**A0ABI7WC10 Actin-related protein 2/3 complex subunit, Felis catus**

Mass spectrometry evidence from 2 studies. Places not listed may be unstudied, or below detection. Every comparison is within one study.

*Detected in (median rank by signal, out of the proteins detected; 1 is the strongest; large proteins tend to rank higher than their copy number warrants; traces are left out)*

brain [no. 370 of 1300 (1 study)]
renal medulla [no. 1200 of 2400 (1 study)]
renal cortex [no. 1300 of 2600 (1 study)]